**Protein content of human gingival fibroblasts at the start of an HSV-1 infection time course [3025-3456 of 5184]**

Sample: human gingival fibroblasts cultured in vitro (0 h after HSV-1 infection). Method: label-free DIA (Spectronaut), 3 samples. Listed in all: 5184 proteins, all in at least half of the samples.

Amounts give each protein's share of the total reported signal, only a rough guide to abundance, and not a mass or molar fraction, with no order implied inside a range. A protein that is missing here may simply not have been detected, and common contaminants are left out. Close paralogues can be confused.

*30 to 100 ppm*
* A0A0A1HAV6 Ras-related protein Rab-3
* A0A1P7ZIN0 Afadin
* A0A1U9X972 PRRC2A
* A0A4D5RA59 GTP_EFTU_D3 domain-containing protein
* A4GW21 Programmed cell death 1 ligand 2
* A8K140 Autophagy-related protein 9
* A8K1E7 cDNA FLJ76702
* A8K321 Dolichyl-phosphate-mannose--protein mannosyltransferase
* A8K335 Folate gamma-glutamyl hydrolase
* A8K5G2 Phosphatidylinositol-3,5-bisphosphate 3-phosphatase
* A8K5H7 ATP-dependent zinc metalloprotease YME1L1
* A8K5S1 Paracaspase
* A8K670 Nitric oxide synthase-interacting protein
* A8K6G9 RNA helicase
* A8K6N3 von Willebrand factor A domain-containing protein 5A
* A8K874 N-alpha-acetyltransferase 35, NatC auxiliary subunit
* A8K894 cDNA FLJ77927
* A8K8K1 RNA 3'-terminal-phosphate cyclase (ATP)
* A8K8N5 Ubiquitin carboxyl-terminal hydrolase 8
* A8K8T0 Integrin alpha-11
* A8K964 Pinin
* A8K9A5 Thymidylate synthase
* A8KAM9 Peptidyl-prolyl cis-trans isomerase E
* A9X3T6 RING-type E3 ubiquitin transferase
* ABHD16A Phosphatidylserine lipase ABHD16A
* ACBD5 Acyl-CoA-binding domain-containing protein 5
* ACTR1B Beta-centractin
* ADAMTS13 A disintegrin and metalloproteinase with thrombospondin motifs 13
* ADCY9 Adenylate cyclase type 9
* ADGRL2 Adhesion G protein-coupled receptor L2
* AIFM2 Ferroptosis suppressor protein 1
* ALDH3B1 Aldehyde dehydrogenase family 3 member B1
* ALDOB Fructose-bisphosphate aldolase
* AMFR E3 ubiquitin-protein ligase AMFR
* ANTXR2 ANTXR2 protein
* AP1S1 AP complex subunit sigma
* APOD Apolipoprotein D
* ARHGAP12 Rho GTPase-activating protein 12
* ARHGAP22 ARHGAP22
* ARHGEF40 ARHGEF40
* ARMC6 Armadillo repeat-containing protein 6
* ARPP19 cAMP-regulated phosphoprotein 19
* ASMTL Probable bifunctional dTTP/UTP pyrophosphatase/methyltransferase protein
* ASPSCR1 Tether containing UBX domain for GLUT4
* ATL1 Atlastin-1
* ATP11C Phospholipid-transporting ATPase
* ATP5PF ATP synthase peripheral stalk subunit F6, mitochondrial
* ATP6 ATP synthase subunit a
* ATP6V0A2 V-type proton ATPase 116 kDa subunit a 2
* ATP8B1 Phospholipid-transporting ATPase IC
* B1PL87 BH3-interacting domain death agonist
* B2R5U7 CCAAT/enhancer-binding protein zeta
* B2R673 Dihydrolipoamide acetyltransferase component of pyruvate dehydrogenase complex
* B2R7D2 Multiple inositol polyphosphate phosphatase 1
* B2R7E8 Replication protein A 32 kDa subunit
* B2R7Y0 cDNA, FLJ93654, highly similar to Homo sapiens serpin peptidase inhibitor, clade B (ovalbumin), member 2 (SERPINB2), mRNA
* B2R888 Monocyte differentiation antigen CD14
* B2R9C3 cDNA, FLJ94328, highly similar to Homo sapiens pleckstrin homology, Sec7 and coiled-coil domains 3 (PSCD3), mRNA
* B2R9I9 U5 small nuclear ribonucleoprotein 40 kDa protein
* B2RA82 Inward rectifier potassium channel 2
* B2RAM2 Calpain-7
* B2RB95 RING-type E3 ubiquitin transferase
* B2RBI2 Synapse-associated protein 1
* B2RBL9 Breast cancer anti-estrogen resistance protein 1
* B2RCF3 Glycylpeptide N-tetradecanoyltransferase
* B2RCW0 cDNA, FLJ96326, highly similar to Homo sapiens CDC16 cell division cycle 16 homolog (S. cerevisiae) (CDC16), mRNA
* B2RDT8 Sorting nexin-8
* B2RE19 FERM domain-containing protein 6
* B2RE38 Sialin
* B2RE59 CCR4-NOT transcription complex subunit 9
* B2RE68 SPRY domain-containing protein 7
* B3KN45 Cleavage and polyadenylation specificity factor subunit 2
* B3KNA0 F-box only protein 4
* B3KNC3 Nucleolar complex protein 2 homolog
* B3KNI0 eEF1A lysine and N-terminal methyltransferase
* B3KNP2 Snurportin-1
* B3KPA1 Torsin-1A
* B3KPK7 Tetratricopeptide repeat protein 7A
* B3KQQ9 Serine protease 23
* B3KT70 Hexokinase
* B3KWI4 cDNA FLJ43122 fis, clone CTONG3003737, highly similar to Leucine-rich repeat-containing protein 15
* B4DEQ7 cDNA FLJ50003, highly similar to Homo sapiens leucine-rich repeats and calponin homology (CH) domain containing 3 (LRCH3), mRNA
* B4DG55 Phosphatidylinositol 4-phosphate 3-kinase C2 domain-containing subunit alpha
* B4DI63 Mimecan
* B4DK32 Ubiquitin conjugation factor E4
* B4DLT2 Nuclear pore complex protein Nup155
* B4DMD3 cDNA FLJ58174, highly similar to WW domain-binding protein 11
* B4DN11 cDNA FLJ54270
* B4DP27 cDNA FLJ52153, highly similar to Transmembrane emp24 domain-containing protein 2
* B4DT03 cDNA FLJ61382, highly similar to Protein GPR89A
* B4DTS6 cDNA FLJ54117, highly similar to CD97 antigen
* B4DU42 FAST kinase domain-containing protein 4
* B4DV31 Peroxisomal assembly protein PEX3
* B4DVV7 Methionine--tRNA ligase, mitochondrial
* B4E074 Notchless protein homolog 1
* B4E0L0 Polymerase delta-interacting protein 3
* B7Z2F0 cDNA FLJ50501, highly similar to GRAM domain-containing protein 3
* B7Z3U1 Arachidonate--CoA ligase
* B7Z5A7 cDNA FLJ57557, highly similar to Solute carrier family 2, facilitated glucose transporter member 3
* B7Z6F7 Symplekin
* B7Z7A4 Thioredoxin domain-containing protein 9
* B7Z8C9 cDNA FLJ55437, highly similar to Homo sapiens WD repeat domain 42A (WDR42A), mRNA
* B7Z8P5 RNA helicase
* BACC1 BPTF-associated chromatin complex component 1
* BAG3 BAG family molecular chaperone regulator 3
* BCAT1 Branched-chain-amino-acid aminotransferase, cytosolic
* BCL2L1 Bcl-2-like protein 1
* BET1 BET1 homolog
* BOP1 Ribosome biogenesis protein BOP1
* BYSL Bystin
* C11orf54
* C11orf58 Small acidic protein
* C11orf98 Uncharacterized protein C11orf98
* C15orf38-AP3S2 Arpin
* C19orf12 Chromosome 19 open reading frame 12
* C8orf33 Chromosome 8 open reading frame 33
* CAPN5 Calpain-5
* CASP4 Caspase-4
* CD2AP CD2-associated protein
* CD46 Membrane cofactor protein
* CDC34 Ubiquitin-conjugating enzyme E2 R1
* CDK5 Cyclin-dependent kinase 5
* CDKN2C Cyclin-dependent kinase 4 inhibitor C
* CHCHD2 Coiled-coil-helix-coiled-coil-helix domain-containing protein 2
* CHKB Choline/ethanolamine kinase
* CHMP5 Charged multivesicular body protein 5
* CHPT1 Cholinephosphotransferase 1
* CIP2A Protein CIP2A
* CMPK2 UMP-CMP kinase 2, mitochondrial
* CNTNAP1 Contactin-associated protein 1
* COMMD10 COMM domain-containing protein 10
* COMMD5 COMM domain-containing protein 5
* COMMD9 COMM domain-containing protein 9
* CRYZL1 Quinone oxidoreductase-like protein 1
* CSRP2 Cysteine and glycine-rich protein 2
* CST3 Cystatin-C
* CSTF3 Cleavage stimulation factor subunit 3
* CTSS Cathepsin S
* DAGLB Diacylglycerol lipase-beta
* DBT Dihydrolipoamide acetyltransferase component of pyruvate dehydrogenase complex
* DCUN1D1 DCN1-like protein 1
* DDX39A ATP-dependent RNA helicase DDX39A
* DECR2 Peroxisomal 2,4-dienoyl-CoA reductase [(3E)-enoyl-CoA-producing]
* DENND4C DENN domain-containing protein 4C
* derp12 derp12
* DHRS7B Dehydrogenase/reductase SDR family member 7B
* DIS3L2 DIS3-like exonuclease 2
* DKFZp686O15119 Glutaminase
* DNAJB2 DnaJ homolog subfamily B member 2
* DPCD Protein DPCD
* DUSP23 Dual specificity protein phosphatase 23
* DYNLT1 Dynein light chain Tctex-type 1
* E7D7X9 Pyrroline-5-carboxylate reductase
* EARS2 Nondiscriminating glutamyl-tRNA synthetase EARS2, mitochondrial
* EBP 3-beta-hydroxysteroid-Delta(8),Delta(7)-isomerase
* EDARADD Phosphopyruvate hydratase
* EIF2AK4 eIF-2-alpha kinase GCN2
* EIPR1 EARP and GARP complex-interacting protein 1
* ELMOD2 ELMO domain containing 2
* ELP3 Elongator complex protein 3
* EMC8 ER membrane protein complex subunit 8
* EPB41L1 Band 4.1-like protein 1
* EXOSC10 Exosome complex component 10
* EXOSC9 Exosome complex component RRP45
* FBXL18 F-box/LRR-repeat protein 18
* FGFR1 Fibroblast growth factor receptor 1
* FKBP15 FK506-binding protein 15
* FNTB Protein farnesyltransferase subunit beta
* FTSJ1 Putative tRNA (cytidine(32)/guanosine(34)-2'-O)-methyltransferase
* FTSJ3 pre-rRNA 2'-O-ribose RNA methyltransferase FTSJ3
* FUCA1 Tissue alpha-L-fucosidase
* FUNDC2 FUN14 domain-containing protein 2
* FYTTD1 UAP56-interacting factor
* FZD7 Frizzled-7
* GADD45GIP1 Large ribosomal subunit protein mL64
* GCC2 GRIP and coiled-coil domain-containing protein 2
* GHDC GH3 domain containing
* GLMN Glomulin
* GLS Glutaminase
* GLT8D1 Glycosyltransferase 8 domain-containing protein 1
* GMPR GMP reductase 1
* GNE Bifunctional UDP-N-acetylglucosamine 2-epimerase/N-acetylmannosamine kinase
* GOLGA7 Golgin subfamily A member 7
* GOLT1B Vesicle transport protein GOT1B
* GREM1 Gremlin
* GRK2 Beta-adrenergic receptor kinase 1
* HAT1 Histone acetyltransferase type B catalytic subunit
* HDAC7 Histone deacetylase
* HDHD5 Haloacid dehalogenase-like hydrolase domain-containing 5
* HEL-S-98 Spermatogenesis-associated protein 20
* HINT3 Adenosine 5'-monophosphoramidase HINT3
* HNRPA3 Heterogeneous nuclear ribonucleoprotein A3
* HOMER3 Homer protein homolog 3
* HRAS GTPase HRas
* HTT Huntingtin
* ICAM1 Intercellular adhesion molecule 1
* IKBKB Inhibitor of nuclear factor kappa-B kinase subunit beta
* IMP3 U3 small nucleolar ribonucleoprotein protein IMP3
* IMP4 IMP U3 small nucleolar ribonucleoprotein 4
* IRF2BP2 Interferon regulatory factor 2-binding protein 2
* ISCU Iron-sulfur cluster assembly enzyme ISCU
* ITCH E3 ubiquitin-protein ligase
* ITGA4 Integrin alpha-4
* IWS1 Protein IWS1 homolog
* JAGN1 Protein jagunal homolog 1
* JPT2 Jupiter microtubule associated homolog 2
* JUND Transcription factor JunD
* KIAA2013 Uncharacterized protein KIAA2013
* KIF1C Kinesin-like protein KIF1C
* KIRREL1 Kin of IRRE-like protein 1
* LAMTOR5 Ragulator complex protein LAMTOR5
* LARP4B La-related protein 4B
* LEMD3 Inner nuclear membrane protein Man1
* LHFPL2 LHFPL tetraspan subfamily member 2 protein
* LMCD1 LIM and cysteine-rich domains protein 1
* LRRC16A LRRC16A protein
* LRRN4CL LRRN4 C-terminal-like protein
* LSM2 U6 snRNA-associated Sm-like protein LSm2
* LUC7L LUC7-like (S. cerevisiae)
* LZIC Protein LZIC
* MAD2L1 Mitotic spindle assembly checkpoint protein MAD2A
* MASP1 Mannan-binding lectin serine protease 1
* MCAT Malonyl-CoA-acyl carrier protein transacylase, mitochondrial
* MCCC1 Methylcrotonoyl-CoA carboxylase subunit alpha, mitochondrial
* MFN2 Mitofusin 2
* MGST1 Microsomal glutathione S-transferase 1
* MIA3 Transport and Golgi organization protein 1 homolog
* MICU1 Calcium uptake protein 1, mitochondrial
* MOCOS Molybdenum cofactor sulfurase
* MPZL1 Myelin protein zero-like protein 1
* MRAS Ras-related protein M-Ras
* MRPL24 Large ribosomal subunit protein uL24m
* MRPL41 Large ribosomal subunit protein mL41
* MRPL44 Large ribosomal subunit protein mL44
* MRPL48 Large ribosomal subunit protein mL48
* MRPL49 Large ribosomal subunit protein mL49
* MRPS12 Small ribosomal subunit protein uS12m
* MRPS9 Small ribosomal subunit protein uS9m
* MSRA Mitochondrial peptide methionine sulfoxide reductase
* MTHFD2 Methenyltetrahydrofolate cyclohydrolase
* MTX1 Metaxin-1
* MXRA5 Matrix-remodeling-associated protein 5
* MXRA7 Matrix remodeling associated 7
* MZT2B Mitotic spindle organizing protein 2B
* NAB2 NGFI-A-binding protein 2
* NAPRT Nicotinate phosphoribosyltransferase
* NAT1 Arylamine N-acetyltransferase 1
* NAV3 Neuron navigator 3
* NAXD ATP-dependent (S)-NAD(P)H-hydrate dehydratase
* NCAM1 Neural cell adhesion molecule 1
* NCAPG Non-SMC condensin I complex, subunit G
* NCBP1 Nuclear cap-binding protein subunit 1
* NCBP2 Nuclear cap-binding protein subunit 2
* NCKIPSD NCK-interacting protein with SH3 domain
* NDUFA11 NADH dehydrogenase [ubiquinone] 1 alpha subcomplex subunit 11
* NDUFA6 NADH dehydrogenase [ubiquinone] 1 alpha subcomplex subunit 6
* NDUFS5 NADH dehydrogenase [ubiquinone] iron-sulfur protein 5
* NDUFS6 NADH dehydrogenase [ubiquinone] iron-sulfur protein 6, mitochondrial
* NEDD4 E3 ubiquitin-protein ligase NEDD4
* NFKB1 Nuclear factor NF-kappa-B p105 subunit
* NOL11 Nucleolar protein 11
* NOP10 H/ACA ribonucleoprotein complex subunit 3
* NT5DC1 5'-nucleotidase domain-containing protein 1
* NUBP1 Cytosolic Fe-S cluster assembly factor NUBP1
* NUBP2 Cytosolic Fe-S cluster assembly factor NUBP2
* NUP188 Nucleoporin NUP188
* NUP50 Nuclear pore complex protein Nup50
* NUP85 Nuclear pore complex protein Nup85
* OGFR Opioid growth factor receptor
* OGFRL1 Opioid growth factor receptor like 1
* OK/KNS-cl.6 Ribosomal protein S2
* ORMDL3 ORM1-like protein 3
* OSBPL9 Oxysterol-binding protein-related protein 9
* OSTM1 Osteoclastogenesis associated transmembrane protein 1
* OTULIN Ubiquitin thioesterase otulin
* OXA1L Mitochondrial inner membrane protein OXA1L
* PAAF1 Proteasomal ATPase-associated factor 1
* PACS1 Phosphofurin acidic cluster sorting protein 1
* PAPOLA Poly(A) polymerase
* PARD3B Partitioning defective 3 homolog B
* PARP12 Protein mono-ADP-ribosyltransferase PARP12
* PARP9 Protein mono-ADP-ribosyltransferase PARP9
* PATL1 Protein PAT1 homolog 1
* PCDHGC3 Protocadherin gamma-C3
* PDCD11 Protein RRP5 homolog
* PDCL3 Phosducin-like protein 3
* PEX5 Peroxisomal targeting signal 1 receptor
* PHF5A PHD finger-like domain-containing protein 5A
* PIGK GPI-anchor transamidase
* PIGT Phosphatidylinositol glycan anchor biosynthesis class T
* PIK3C3 Phosphatidylinositol 3-kinase catalytic subunit type 3
* PIN4 Peptidyl-prolyl cis-trans isomerase NIMA-interacting 4
* PIP4P1 Type 1 phosphatidylinositol 4,5-bisphosphate 4-phosphatase
* PIP4P2 Type 2 phosphatidylinositol 4,5-bisphosphate 4-phosphatase
* PIR Pirin
* pk Protein kinase
* PKD2 Polycystin-2
* PLCL2 Inactive phospholipase C-like protein 2
* PLEKHF1 Pleckstrin homology domain-containing family F member 1
* PLEKHF2 Pleckstrin homology domain-containing family F member 2
* POLR2A DNA-directed RNA polymerase subunit
* POLR2E DNA-directed RNA polymerase II subunit E
* PPIL3 Peptidyl-prolyl cis-trans isomerase-like 3
* PPP1R12C Protein phosphatase 1 regulatory subunit 12C
* PPP2R5A Serine/threonine-protein phosphatase 2A 56 kDa regulatory subunit alpha isoform
* PQBP1 Polyglutamine-binding protein 1
* PRPF31 U4/U6 small nuclear ribonucleoprotein Prp31
* PRXL2A Peroxiredoxin-like 2A
* PSME4 Proteasome activator complex subunit 4
* PTPRA Receptor-type tyrosine-protein phosphatase alpha
* PTPRM Protein-tyrosine-phosphatase
* PUM1 Pumilio homolog 1
* PXDN Peroxidasin homolog
* PYM1 Partner of Y14 and mago
* Q53F20 Acidic leucine-rich nuclear phosphoprotein 32 family member
* Q53F37 small monomeric GTPase
* Q53FP3 Cysteine desulfurase, mitochondrial
* Q53GL1 Nicotinamide-nucleotide adenylyltransferase
* Q53HS1 Aladin
* Q59FT7 TGF-beta-activated kinase 1 and MAP3K7-binding protein 1
* Q8NCK5 Glutamate-rich WD repeat-containing protein 1
* Q96KB3 ADP-ribose pyrophosphatase, mitochondrial
* Q9UMB6 p24B protein
* RABEP1 Rab GTPase-binding effector protein 1
* RABGEF1 Rab5 GDP/GTP exchange factor
* RABL6 Rab-like protein 6
* RAD21 Double-strand-break repair protein rad21 homolog
* RAP1A Ras-related protein Rap-1A
* RAPH1 Ras association (RalGDS/AF-6) and pleckstrin homology domains 1
* RASA3 Ras GTPase-activating protein 3
* RBM15 RNA-binding protein 15
* RBM17 Splicing factor 45
* RBM28 RNA-binding protein 28
* RBM7 RNA-binding protein 7
* RCN2 Reticulocalbin-2
* RDH14 Retinol dehydrogenase 14
* RELCH RAB11-binding protein RELCH
* RHOT1 Mitochondrial Rho GTPase
* RHOT2 Mitochondrial Rho GTPase 2
* RMC1 Regulator of MON1-CCZ1 complex
* RMND1 Required for meiotic nuclear division 1 homolog
* RNF13 E3 ubiquitin-protein ligase RNF13
* RNF149 E3 ubiquitin-protein ligase RNF149
* RPA1 Replication protein A 70 kDa DNA-binding subunit
* RPTOR Regulatory-associated protein of mTOR
* RRM2 Ribonucleoside-diphosphate reductase subunit M2
* RUFY2 RUN and FYVE domain-containing protein 2
* RUSF1 RUS family member 1
* RWDD4 RWD domain containing 4
* SAMD9 Sterile alpha motif domain-containing protein 9
* SCAMP1 Secretory carrier-associated membrane protein
* SCAMP4 Secretory carrier-associated membrane protein 4
* SCO2 Protein SCO2 homolog, mitochondrial
* SCPEP1 Retinoid-inducible serine carboxypeptidase
* SCRN2 Secernin-2
* SDC1 Syndecan-1
* SEC24B Protein transport protein Sec24B
* SELENOO Protein adenylyltransferase SelO, mitochondrial
* SELENOT Thioredoxin reductase-like selenoprotein T
* SEPTIN6 Septin
* SEPTIN8 Septin
* SF3B6 Splicing factor 3B subunit 6
* SGCB Beta-sarcoglycan
* SLC11A2 Solute carrier family 11 member 2
* SLC12A9 Solute carrier family 12 member 9
* SLC31A1 High affinity copper uptake protein 1
* SLC39A14 Metal cation symporter ZIP14
* SLC44A1 Choline transporter-like protein
* SMARCA2 SWI/SNF related BAF chromatin remodeling complex subunit ATPase 2
* SMARCC1 SWI/SNF related, matrix associated, actin dependent regulator of chromatin, subfamily c, member 1
* SNRNP27 U4/U6.U5 small nuclear ribonucleoprotein 27 kDa protein
* SOAT1 Sterol O-acyltransferase 1
* SPATS2L SPATS2-like protein
* SQLE Squalene monooxygenase
* SRP19 Signal recognition particle 19 kDa protein
* SRPK2 SRSF protein kinase 2
* SRPX Sushi repeat-containing protein SRPX
* SRRM1 Serine/arginine repetitive matrix protein 1
* STAMBP STAM-binding protein
* STARD13 StAR-related lipid transfer protein 13
* STARD5 StAR-related lipid transfer protein 5
* STON1-GTF2A1L Stonin-1
* STS Steroid sulfatase
* STX18 Syntaxin-18
* STX3 Syntaxin 3
* SUPV3L1 ATP-dependent RNA helicase SUPV3L1, mitochondrial
* SYNJ2 Synaptojanin-2
* SYNJ2BP Synaptojanin-2-binding protein
* TACO1 Translational activator of cytochrome c oxidase 1
* TAOK1 Serine/threonine-protein kinase TAO1
* TATDN1 Deoxyribonuclease TATDN1
* TBC1D23 TBC1 domain family member 23
* TCEAL6 Transcription elongation factor A protein-like 6
* TCOF1 Treacle protein
* TIMM23 Mitochondrial import inner membrane translocase subunit Tim23
* TMEM205 Transmembrane protein 205
* TMEM30A Cell cycle control protein
* TMEM47 Transmembrane protein 47
* TMF1 TATA element modulatory factor
* TOMM20 Mitochondrial import receptor subunit TOM20 homolog
* TPP1 Tripeptidyl-peptidase 1
* TRADD Tumor necrosis factor receptor type 1-associated DEATH domain protein
* TRAPPC2L Trafficking protein particle complex subunit 2-like protein
* TRAPPC6B Trafficking protein particle complex subunit 6B
* TRIM47 E3 ubiquitin-protein ligase TRIM47
* TUSC3 Tumor suppressor candidate 3
* UBE2E1 E2 ubiquitin-conjugating enzyme
* UBTF Upstream binding transcription factor
* UFSP2 Ufm1-specific protease 2
* UQCRH Cytochrome b-c1 complex subunit 6, mitochondrial
* USE1 Vesicle transport protein USE1
* USP39 Ubiquitin carboxyl-terminal hydrolase 39
* USP47 Ubiquitin carboxyl-terminal hydrolase 47
* UXT Protein UXT
* VAC14 Protein VAC14 homolog
* VAV2 Guanine nucleotide exchange factor VAV2
* VPS18 Vacuolar protein sorting-associated protein 18 homolog
* VPS36 Vacuolar protein-sorting-associated protein 36
* VPS37B Vacuolar protein sorting-associated protein 37B
* VPS37C Vacuolar protein sorting-associated protein 37C
* VPS41 Vacuolar protein sorting-associated protein 41 homolog
* VPS8 Vacuolar protein sorting-associated protein 8 homolog
* WDR36 WD repeat-containing protein 36
* WDR45L WD repeat domain phosphoinositide-interacting protein 3
* WDR47 WD repeat-containing protein 47
* WDR5 WD repeat-containing protein 5
* XPO6 Exportin-6
* ZC3HC1 Zinc finger C3HC-type containing 1
* ZDHHC5 Palmitoyltransferase ZDHHC5
* ZFP36L2 mRNA decay activator protein ZFP36L2
* ZNRD2 Protein ZNRD2
* ZRANB2 Zinc finger Ran-binding domain-containing protein 2